## Poly(A)-binding protein nuclear 1 (PABPN1) in Sus scrofa

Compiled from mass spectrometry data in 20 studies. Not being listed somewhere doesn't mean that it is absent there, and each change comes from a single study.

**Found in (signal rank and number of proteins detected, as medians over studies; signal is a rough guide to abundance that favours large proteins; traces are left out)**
- pancreatic ductal organoids [rank 870 of 8300 (1 study)]
- peripheral blood mononuclear cells [rank 570 of 2800 (1 study)]
- endometrium [rank 850 of 5100 (1 study)]
- pancreas [rank 1000 of 6500 (2 studies, 970 to 1100)]
- IPEC-J2 cells (Sus scrofa with Salmonella enterica) [rank 690 of 2100 (1 study)]
- longissimus dorsi muscle [rank 1200 of 5100 (1 study)]
- granulosa cells [rank 1200 of 3700 (2 studies, 710 to 1800)]
- breast [rank 1100 of 2200 (1 study)]
- lung [rank 1500 of 4200 (2 studies, 1400 to 1600)]
- IPEC-J2 cells [rank 1100 of 2000 (1 study)]
- airway leukocytes [rank 1300 of 2400 (1 study)]
- lung [rank 1400 of 2800 (2 studies, 500 to 2200)]
- liver [rank 2000 of 5600 (1 study)]
- left atrium [rank 2000 of 5200 (1 study)]
- anterior pituitary cells [rank 2300 of 6400 (1 study)]
- left ventricle [rank 2100 of 5000 (1 study)]
- right ventricle [rank 2200 of 5000 (1 study)]
- right atrium [rank 2400 of 5200 (1 study)]
- pituitary gland [rank 2600 of 6400 (1 study)]
- cerebral cortex [rank 2300 of 4600 (1 study)]
- lung upper lobe [rank 1900 of 2900 (1 study)]
- lung lower lobe [rank 2100 of 3200 (1 study)]
- caudate nucleus [rank 3100 of 5100 (1 study)]

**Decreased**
- 6 months vs 0 months old, large-body Lijiang pigs, in longissimus dorsi muscle of large-body Lijiang pigs: 2.3x (n=3)